## Q8SDD1 PHIKZ031, Pseudomonas phage phiKZ

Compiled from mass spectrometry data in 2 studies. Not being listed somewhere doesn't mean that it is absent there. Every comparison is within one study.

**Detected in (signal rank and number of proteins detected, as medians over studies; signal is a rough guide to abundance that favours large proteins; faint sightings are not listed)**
cultured cells (Pseudomonas aeruginosa with Pseudomonas phage phiKZ); no. 900 of 3000 (2 studies, 160 to 1600)

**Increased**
Pseudomonas aeruginosa cells grown in culture | phiKZ infection (5 min) vs uninfected, without Juk | 4x (n=3)

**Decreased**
Pseudomonas aeruginosa cells grown in culture | Juk-expressing vs Juk-lacking cells, both infected with phiKZ for 5 min | 3.2x (n=3)